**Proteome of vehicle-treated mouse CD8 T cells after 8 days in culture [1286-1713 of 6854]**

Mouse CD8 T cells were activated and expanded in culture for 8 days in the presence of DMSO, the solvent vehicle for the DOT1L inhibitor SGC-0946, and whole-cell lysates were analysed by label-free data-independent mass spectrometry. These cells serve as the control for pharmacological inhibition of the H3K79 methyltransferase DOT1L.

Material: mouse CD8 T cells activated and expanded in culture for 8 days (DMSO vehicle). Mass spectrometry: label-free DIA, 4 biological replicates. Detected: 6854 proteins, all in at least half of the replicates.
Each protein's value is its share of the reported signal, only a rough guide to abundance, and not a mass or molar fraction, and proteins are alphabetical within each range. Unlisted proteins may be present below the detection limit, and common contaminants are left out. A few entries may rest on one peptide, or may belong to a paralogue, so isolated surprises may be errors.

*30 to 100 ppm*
gene_name	description
Aak1	AP2-associated protein kinase 1
Abcb1b/Abcb1a	ATP-dependent translocase ABCB1
Abce1	ATP-binding cassette sub-family E member 1
Abi1	Abl interactor 1
Acad9	Complex I assembly factor ACAD9, mitochondrial
Acadm	Medium-chain specific acyl-CoA dehydrogenase, mitochondrial
Acat2	Acetyl-CoA acetyltransferase, cytosolic
Acot13	Acyl-coenzyme A thioesterase 13
Acp5	Tartrate-resistant acid phosphatase type 5
Acsl4	Long-chain-fatty-acid--CoA ligase 4
Adam10	Disintegrin and metalloproteinase domain-containing protein 10
Add1	Alpha-adducin
Add3	Gamma-adducin
Adgb	Androglobin
Adk	Adenosine kinase
Adnp	Activity-dependent neuroprotector homeobox protein
Adsl	Adenylosuccinate lyase
Afg3l2	Mitochondrial inner membrane m-AAA protease component AFG3L2
Agps	Alkyldihydroxyacetonephosphate synthase, peroxisomal
Ak3	GTP:AMP phosphotransferase AK3, mitochondrial
Ap1b1	AP-1 complex subunit beta-1
Ap1m1	AP-1 complex subunit mu-1
Ap2a1	AP-2 complex subunit alpha-1
Ap2a2	AP-2 complex subunit alpha-2
Ap3b1	AP-3 complex subunit beta-1
Apoo	MICOS complex subunit Mic26
Apool	MICOS complex subunit Mic27
Aqr	RNA helicase aquarius
Arid1a	AT-rich interactive domain-containing protein 1A
Armc10	Armadillo repeat-containing protein 10
Arpp19/Ensa	cAMP-regulated phosphoprotein 19
Atad1	Outer mitochondrial transmembrane helix translocase
Atl3	Atlastin-3
Atp2b1	Plasma membrane calcium-transporting ATPase 1
Atp6v0c	V-type proton ATPase 16 kDa proteolipid subunit c
Atp6v1e1	V-type proton ATPase subunit E 1
Atp6v1h	V-type proton ATPase subunit H
Aurkb	Aurora kinase B
Bcas2	Pre-mRNA-splicing factor SPF27
Bcl11b	B-cell lymphoma/leukemia 11B
Bin1	Myc box-dependent-interacting protein 1
Blvra	Biliverdin reductase A
Bysl	Bystin
C3	Complement C3
Capns1	Calpain small subunit 1
Cars1	Cysteine--tRNA ligase, cytoplasmic
Casp8	Caspase-8
Cbr4	3-oxoacyl-[acyl-carrier-protein] reductase
Ccar2	Cell cycle and apoptosis regulator protein 2
Cd2	T-cell surface antigen CD2
Cd226	CD226 antigen
Cd2bp2	CD2 antigen cytoplasmic tail-binding protein 2
Cd3g	T-cell surface glycoprotein CD3 gamma chain
Cd47	Leukocyte surface antigen CD47
Cd5	T-cell surface glycoprotein CD5
Cdk6	Cyclin-dependent kinase 6
Cenpa	Histone H3-like centromeric protein A
Chrac1	Chromatin accessibility complex protein 1
Cisd1	CDGSH iron-sulfur domain-containing protein 1
Cisd2	CDGSH iron-sulfur domain-containing protein 2
Ckap5	Cytoskeleton-associated protein 5
Clptm1	Putative lipid scramblase CLPTM1
Cmas	N-acylneuraminate cytidylyltransferase
Cnbp	CCHC-type zinc finger nucleic acid binding protein
Cnih4	Protein cornichon homolog 4
Copg2/Copg1	Coatomer subunit gamma-2
Cops6	COP9 signalosome complex subunit 6
Cops8	COP9 signalosome complex subunit 8
Cpne1	Copine-1
Cpsf1	Cleavage and polyadenylation specificity factor subunit 1
Cpsf3	Cleavage and polyadenylation specificity factor subunit 3
Cpt1a	Carnitine O-palmitoyltransferase 1, liver isoform
Cr1l	Complement component receptor 1-like protein
Csde1	Cold shock domain-containing protein E1
Ctnnbl1	Beta-catenin-like protein 1
Ctsb	Cathepsin B
Cwc15	Spliceosome-associated protein CWC15 homolog
Cyb5r3	NADH-cytochrome b5 reductase 3
Cybc1	Cytochrome b-245 chaperone 1
Cycs	Cytochrome c, somatic
Dcaf13	DDB1- and CUL4-associated factor 13
Ddx42	ATP-dependent RNA helicase DDX42
Ddx56	Probable ATP-dependent RNA helicase DDX56
Dhrs1	Dehydrogenase/reductase SDR family member 1
Dhrs4	Dehydrogenase/reductase SDR family member 4
Diaph1	Protein diaphanous homolog 1
Dis3	Exosome complex exonuclease RRP44
Dnaja3	DnaJ homolog subfamily A member 3, mitochondrial
Dnajb11	DnaJ homolog subfamily B member 11
Dnajc2	DnaJ homolog subfamily C member 2
Dnm1l	Dynamin-1-like protein
Dnttip2	Deoxynucleotidyltransferase terminal-interacting protein 2
Dock10	Dedicator of cytokinesis protein 10
Dpm1	Dolichol-phosphate mannosyltransferase subunit 1
Dpp3	Dipeptidyl peptidase 3
Drg1	Developmentally-regulated GTP-binding protein 1
Drg2	Developmentally-regulated GTP-binding protein 2
Dynlrb1	Dynein light chain roadblock-type 1
Ebna1bp2	Probable rRNA-processing protein EBP2
Eci1	Enoyl-CoA delta isomerase 1, mitochondrial
Ecpas	Proteasome adapter and scaffold protein ECM29
Edc4	Enhancer of mRNA-decapping protein 4
Eif3i	Eukaryotic translation initiation factor 3 subunit I
Eif4e	Eukaryotic translation initiation factor 4E
Eif5	Eukaryotic translation initiation factor 5
Elf1	ETS-related transcription factor Elf-1
Elmo2/Elmo1	Engulfment and cell motility protein 2
Emc2	ER membrane protein complex subunit 2
Emc3	ER membrane protein complex subunit 3
Ero1a	ERO1-like protein alpha
Esyt2	Extended synaptotagmin-2
Exosc8	Exosome complex component RRP43
Fabp5	Fatty acid-binding protein 5
Fam98b	Protein FAM98B
Farsa	Phenylalanine--tRNA ligase alpha subunit
Fdxr	NADPH:adrenodoxin oxidoreductase, mitochondrial
Fis1	Mitochondrial fission 1 protein
Flii	Protein flightless-1 homolog
Frg1	Protein FRG1
Frk	Tyrosine-protein kinase FRK
Ftsj3	pre-rRNA 2'-O-ribose RNA methyltransferase FTSJ3
G6pdx	Glucose-6-phosphate 1-dehydrogenase X
Gapvd1	GTPase-activating protein and VPS9 domain-containing protein 1
Gba1	Lysosomal acid glucosylceramidase
Gbp3	Guanylate-binding protein 3
Gfm1	Elongation factor G, mitochondrial
Gfus	GDP-L-fucose synthase
Ggh	Gamma-glutamyl hydrolase
Gimap9	GTPase IMAP family member 9
Glo1	Lactoylglutathione lyase
Glod4	Glyoxalase domain-containing protein 4
Glrx5	Glutaredoxin-related protein 5, mitochondrial
Glyr1	Cytokine-like nuclear factor N-PAC
Gm2a	Ganglioside GM2 activator
Gna13	Guanine nucleotide-binding protein subunit alpha-13
Gnpda1	Glucosamine-6-phosphate deaminase 1
Gpd1l	Glycerol-3-phosphate dehydrogenase 1-like protein
Grhpr	Glyoxylate reductase/hydroxypyruvate reductase
Gspt2/Gspt1	Eukaryotic peptide chain release factor GTP-binding subunit ERF3B
Gtf2i	General transcription factor II-I
Gtpbp4	GTP-binding protein 4
H1-0	Histone H1.0
H2bc26/H2bu2	Histone H2B type 3-B
Hck	Tyrosine-protein kinase HCK
Hdac7	Histone deacetylase 7
Hdhd5	Haloacid dehalogenase-like hydrolase domain-containing 5
Hdlbp	Vigilin
Hibadh	3-hydroxyisobutyrate dehydrogenase, mitochondrial
Hmgb3	High mobility group protein B3
Hmgcs1	Hydroxymethylglutaryl-CoA synthase, cytoplasmic
Hmgn5	High mobility group nucleosome-binding domain-containing protein 5
Hmox2	Heme oxygenase 2
Hnrnpul1	Heterogeneous nuclear ribonucleoprotein U-like protein 1
Hps1	BLOC-3 complex member HPS1
Hsd17b8	(3R)-3-hydroxyacyl-CoA dehydrogenase
Hsph1	Heat shock protein 105 kDa
Iars1	Isoleucine--tRNA ligase, cytoplasmic
Ifi35	Interferon-induced 35 kDa protein homolog
Ifitm3	Interferon-induced transmembrane protein 3
Ilk	Scaffold protein ILK
Impa2	Inositol monophosphatase 2
Inpp5d	Phosphatidylinositol 3,4,5-trisphosphate 5-phosphatase 1
Ipo7	Importin-7
Itm2b	Integral membrane protein 2B
Kbtbd11	Kelch repeat and BTB domain-containing protein 11
Kdm2a	Lysine-specific demethylase 2A
Kgd4	Alpha-ketoglutarate dehydrogenase component 4
Kif2a/Kif2c	Kinesin-like protein KIF2A
Kif5b	Kinesin-1 heavy chain
Kifc1	Kinesin-like protein KIFC1
Krr1	KRR1 small subunit processome component homolog
Las1l	Ribosomal biogenesis protein LAS1L
Lemd2	LEM domain-containing protein 2
Lgals9	Galectin-9
Limd1	LIM domain-containing protein 1
Lman1	Protein ERGIC-53
Lnpk	Endoplasmic reticulum junction formation protein lunapark
Lrpap1	Alpha-2-macroglobulin receptor-associated protein
Lrrc47	Leucine-rich repeat-containing protein 47
LRWD1	Leucine-rich repeat and WD repeat-containing protein 1
Lsm2	U6 snRNA-associated Sm-like protein LSm2
Lsm6	U6 snRNA-associated Sm-like protein LSm6
Lsm7	U6 snRNA-associated Sm-like protein LSm7
Lypla1	Acyl-protein thioesterase 1
M6pr	Cation-dependent mannose-6-phosphate receptor
Macf1	Microtubule-actin cross-linking factor 1, isoforms 1/2/3/4
Map1s	Microtubule-associated protein 1S
Map2k1/Map2k2	Dual specificity mitogen-activated protein kinase kinase 1
Map4	Microtubule-associated protein 4
Mat2b	Methionine adenosyltransferase 2 subunit beta
Mcts1	Malignant T-cell-amplified sequence 1
Mdp1	Magnesium-dependent phosphatase 1
Mob1a	MOB kinase activator 1A
Mocs3	Adenylyltransferase and sulfurtransferase MOCS3
Mpc1	Mitochondrial pyruvate carrier 1
Mpdu1	Mannose-P-dolichol utilization defect 1 protein
Mpp1	55 kDa erythrocyte membrane protein
Mrpl11	Large ribosomal subunit protein uL11m
Mrpl13	Large ribosomal subunit protein uL13m
Mrpl23	Large ribosomal subunit protein uL23m
Mrpl28	Large ribosomal subunit protein bL28m
Mrpl37	Large ribosomal subunit protein mL37
Mrpl39	Large ribosomal subunit protein mL39
Mrpl40	Large ribosomal subunit protein mL40
Mrpl43	Large ribosomal subunit protein mL43
Mrpl47	Large ribosomal subunit protein uL29m
Mrpl50	Large ribosomal subunit protein mL50
Mrpl9	Large ribosomal subunit protein bL9m
Mrps10	Small ribosomal subunit protein uS10m
Mrps16	Small ribosomal subunit protein bS16m
Mrps17	Small ribosomal subunit protein uS17m
Mrps23	Small ribosomal subunit protein mS23
Mrps25	Small ribosomal subunit protein mS25
Mrps33	Small ribosomal subunit protein mS33
Mrto4	mRNA turnover protein 4 homolog
Mthfd2	Bifunctional methylenetetrahydrofolate dehydrogenase/cyclohydrolase, mitochondrial
Mtx1	Metaxin-1
Mvd	Diphosphomevalonate decarboxylase
Myef2	Myelin expression factor 2
Mylk	Myosin light chain kinase, smooth muscle
Naa10	N-alpha-acetyltransferase 10
Nampt	Nicotinamide phosphoribosyltransferase
Nbeal2	Neurobeachin-like protein 2
Ncln	BOS complex subunit NCLN
Ncoa5	Nuclear receptor coactivator 5
Ndufa12	NADH dehydrogenase [ubiquinone] 1 alpha subcomplex subunit 12
Ndufa7	NADH dehydrogenase [ubiquinone] 1 alpha subcomplex subunit 7
Ndufa8	NADH dehydrogenase [ubiquinone] 1 alpha subcomplex subunit 8
Ndufb3	NADH dehydrogenase [ubiquinone] 1 beta subcomplex subunit 3
Ndufb6	NADH dehydrogenase [ubiquinone] 1 beta subcomplex subunit 6
Ndufs7	NADH dehydrogenase [ubiquinone] iron-sulfur protein 7, mitochondrial
Ndufs8	NADH dehydrogenase [ubiquinone] iron-sulfur protein 8, mitochondrial
Nfkb1	Nuclear factor NF-kappa-B p105 subunit
Nifk	MKI67 FHA domain-interacting nucleolar phosphoprotein
Nmt1	Glycylpeptide N-tetradecanoyltransferase 1
Noc2l	Nucleolar complex protein 2 homolog
Nol10	Nucleolar protein 10
Nol6	Nucleolar protein 6
Nol7	U3 small nucleolar RNA-associated protein NOL7
Nomo1	BOS complex subunit NOMO1
Nop16	Nucleolar protein 16
Nsdhl	Sterol-4-alpha-carboxylate 3-dehydrogenase, decarboxylating
Nsf	Vesicle-fusing ATPase
Nubp2	Cytosolic Fe-S cluster assembly factor NUBP2
Nucb1	Nucleobindin-1
Nudcd2	NudC domain-containing protein 2
Nudt21	Cleavage and polyadenylation specificity factor subunit 5
Nup107	Nuclear pore complex protein Nup107
Nup133	Nuclear pore complex protein Nup133
Nup160	Nuclear pore complex protein Nup160
Nup214	Nuclear pore complex protein Nup214
Nup43	Nucleoporin Nup43
Nup54	Nuclear pore complex protein Nup54
Nup62	Nuclear pore glycoprotein p62
Nup88	Nuclear pore complex protein Nup88
Nusap1	Nucleolar and spindle-associated protein 1
Osbpl8	Oxysterol-binding protein-related protein 8
Osgep	tRNA N6-adenosine threonylcarbamoyltransferase
Oxsr1	Serine/threonine-protein kinase OSR1
Padi2	Protein-arginine deiminase type-2
Palld	Palladin
Pam16	Mitochondrial import inner membrane translocase subunit TIM16
Pccb	Propionyl-CoA carboxylase beta chain, mitochondrial
Pclaf	PCNA-associated factor
Pdcd5	Programmed cell death protein 5
Pdk3	[Pyruvate dehydrogenase (acetyl-transferring)] kinase isozyme 3, mitochondrial
Pds5a	Sister chromatid cohesion protein PDS5 homolog A
Pepd	Xaa-Pro dipeptidase
Pgam5	Serine/threonine-protein phosphatase PGAM5, mitochondrial
Pkn1	Serine/threonine-protein kinase N1
Plaa	Phospholipase A-2-activating protein
Plekha2	Pleckstrin homology domain-containing family A member 2
Plgrkt	Plasminogen receptor (KT)
Plk1	Serine/threonine-protein kinase PLK1
Pml	Protein PML
Pmpca	Mitochondrial-processing peptidase subunit alpha
Pnpt1	Polyribonucleotide nucleotidyltransferase 1, mitochondrial
Pola1	DNA polymerase alpha catalytic subunit
Pola2	DNA polymerase alpha subunit B
Pold1	DNA polymerase delta catalytic subunit
Poldip2	Polymerase delta-interacting protein 2
Polr1c	DNA-directed RNA polymerases I and III subunit RPAC1
Polr2a	DNA-directed RNA polymerase II subunit RPB1
Polr2c	DNA-directed RNA polymerase II subunit RPB3
Polr2l	DNA-directed RNA polymerases I, II, and III subunit RPABC5
Ppid	Peptidyl-prolyl cis-trans isomerase D
Ppp1cc	Serine/threonine-protein phosphatase PP1-gamma catalytic subunit
Ppp1r14b	Protein phosphatase 1 regulatory subunit 14B
Ppp1r18	Phostensin
Ppp2r2a	Serine/threonine-protein phosphatase 2A 55 kDa regulatory subunit B alpha isoform
Ppp2r5a	Serine/threonine-protein phosphatase 2A 56 kDa regulatory subunit alpha isoform
Ppp6r1	Serine/threonine-protein phosphatase 6 regulatory subunit 1
Prep	Prolyl endopeptidase
Prim2	DNA primase large subunit
Prkcq	Protein kinase C theta type
Prpf3	U4/U6 small nuclear ribonucleoprotein Prp3
Prps1	Ribose-phosphate pyrophosphokinase 1
Prpsap2/Prpsap1	Phosphoribosyl pyrophosphate synthase-associated protein 2
Psmd5	26S proteasome non-ATPase regulatory subunit 5
Pspc1	Paraspeckle component 1
Ptpa	Serine/threonine-protein phosphatase 2A activator
Pura	Transcriptional activator protein Pur-alpha
Purb	Transcriptional regulator protein Pur-beta
Pyhin1	Pyrin and HIN domain-containing protein 1
Qars1	Glutamine--tRNA ligase
Rab21	Ras-related protein Rab-21
Racgap1	Rac GTPase-activating protein 1
Rad23b	UV excision repair protein RAD23 homolog B
Rae1	mRNA export factor
Ranbp2	E3 SUMO-protein ligase RanBP2
Ranbp3	Ran-binding protein 3
Rasa2	Ras GTPase-activating protein 2
Rasgrp2	RAS guanyl-releasing protein 2
Rbm10	RNA-binding protein 10
Rcsd1	CapZ-interacting protein
Rexo4	RNA exonuclease 4
Rpf2	Ribosome production factor 2 homolog
Rpl37	Large ribosomal subunit protein eL37
Rpl7l1	Large ribosomal subunit protein uL30-like 1
Rps27l	Small ribosomal subunit protein eS27-like
Rraga	Ras-related GTP-binding protein A
Rrbp1	Ribosome-binding protein 1
Rrp1b	Ribosomal RNA processing protein 1 homolog B
Rrp9	U3 small nucleolar RNA-interacting protein 2
Rtn3	Reticulon-3
Runx2/Runx3	Runt-related transcription factor 2
S100a11	Protein S100-A11
Sacm1l	Phosphatidylinositol-3-phosphatase SAC1
Safb2	Scaffold attachment factor B2
Sar1b	Small COPII coat GTPase SAR1B
Sash3	SAM and SH3 domain-containing protein 3
Scamp3	Secretory carrier-associated membrane protein 3
Scpep1	Retinoid-inducible serine carboxypeptidase
Sdr39u1	Epimerase family protein SDR39U1
Sec23a/Sec23b	Protein transport protein Sec23A
Sec23b	Protein transport protein Sec23B
Sec31a	Protein transport protein Sec31A
Septin2	Septin-2
Serpinb1a	Leukocyte elastase inhibitor A
Serpinb6	Serpin B6
Serpine2	Glia-derived nexin
Sf3b4	Splicing factor 3B subunit 4
Sf3b6	Splicing factor 3B subunit 6
Sgpl1	Sphingosine-1-phosphate lyase 1
Sh3gl1	Endophilin-A2
Sh3kbp1	SH3 domain-containing kinase-binding protein 1
Skp1	S-phase kinase-associated protein 1
Slc25a24	Mitochondrial adenyl nucleotide antiporter SLC25A24
Slc2a1	Solute carrier family 2, facilitated glucose transporter member 1
Slc44a2	Choline transporter-like protein 2
Slc7a1	High affinity cationic amino acid transporter 1
Slc7a6/Slc7a5	Y+L amino acid transporter 2
Slk/Stk10	STE20-like serine/threonine-protein kinase
Smad2/Smad3	Mothers against decapentaplegic homolog 2
Smarcc2	SWI/SNF complex subunit SMARCC2
Smarce1	SWI/SNF-related matrix-associated actin-dependent regulator of chromatin subfamily E member 1
Smu1	WD40 repeat-containing protein SMU1
Snrnp40	U5 small nuclear ribonucleoprotein 40 kDa protein
Snrpb2	U2 small nuclear ribonucleoprotein B''
Snw1	SNW domain-containing protein 1
Snx1	Sorting nexin-1
Spn	Leukosialin
Spr	Sepiapterin reductase
Sptan1	Spectrin alpha chain, non-erythrocytic 1
Sptbn1	Spectrin beta chain, non-erythrocytic 1
Sqstm1	Sequestosome-1
Srp54	Signal recognition particle subunit SRP54
Srrm1	Serine/arginine repetitive matrix protein 1
Ssr3	Translocon-associated protein subunit gamma
Stag2	Cohesin subunit SA-2
Stat3	Signal transducer and activator of transcription 3
Stk10	Serine/threonine-protein kinase 10
Stk4	Serine/threonine-protein kinase 4
Strn	Striatin
Sts	Steryl-sulfatase
Supt6h	Transcription elongation factor SPT6
Tamm41	Phosphatidate cytidylyltransferase, mitochondrial
Tars1	Threonine--tRNA ligase 1, cytoplasmic
Tbl3	Transducin beta-like protein 3
Tecr	Very-long-chain enoyl-CoA reductase
Tfam	Transcription factor A, mitochondrial
Them6	Protein THEM6
Thoc1	THO complex subunit 1
Thoc2	THO complex subunit 2
Thoc3	THO complex subunit 3
Thyn1	Thymocyte nuclear protein 1
Timm44	Mitochondrial import inner membrane translocase subunit TIM44
Tmco1	Calcium load-activated calcium channel
Tmsb4x	Thymosin beta-4
Tmx1	Thioredoxin-related transmembrane protein 1
Tomm22	Mitochondrial import receptor subunit TOM22 homolog
Tomm70	Mitochondrial import receptor subunit TOM70
Tpm4	Tropomyosin alpha-4 chain
Tpx2	Targeting protein for Xklp2
Trappc3	Trafficking protein particle complex subunit 3
Tsn	Translin
Txndc5	Thioredoxin domain-containing protein 5
U2af1l4/U2af1	Splicing factor U2AF 26 kDa subunit
U2surp	U2 snRNP-associated SURP motif-containing protein
Uap1l1	UDP-N-acetylhexosamine pyrophosphorylase-like protein 1
Ubap2l	Ubiquitin-associated protein 2-like
Ubash3a	Ubiquitin-associated and SH3 domain-containing protein A
Ube2k	Ubiquitin-conjugating enzyme E2 K
Ube2m	NEDD8-conjugating enzyme Ubc12
Ubxn1	UBX domain-containing protein 1
Ufl1	E3 UFM1-protein ligase 1
Ufm1	Ubiquitin-fold modifier 1
Uhrf2/Uhrf1	E3 ubiquitin-protein ligase UHRF2
Uqcr10	Cytochrome b-c1 complex subunit 9
Urod	Uroporphyrinogen decarboxylase
Uso1	General vesicular transport factor p115
Utp15	U3 small nucleolar RNA-associated protein 15 homolog
Utp20	Small subunit processome component 20 homolog
Vps29	Vacuolar protein sorting-associated protein 29
Vps36	Vacuolar protein-sorting-associated protein 36
Vrk1	Serine/threonine-protein kinase VRK1
Vta1	Vacuolar protein sorting-associated protein VTA1 homolog
Wasf2	Actin-binding protein WASF2
Wbp11	WW domain-binding protein 11
Wdr3	WD repeat-containing protein 3
Wdr46	WD repeat-containing protein 46
Wdr77	Methylosome protein WDR77
Wnk1	Serine/threonine-protein kinase WNK1
Xpnpep1	Xaa-Pro aminopeptidase 1
Xpo4	Exportin-4
Xrcc5	X-ray repair cross-complementing protein 5
Yars1	Tyrosine--tRNA ligase, cytoplasmic
Zcchc8	Zinc finger CCHC domain-containing protein 8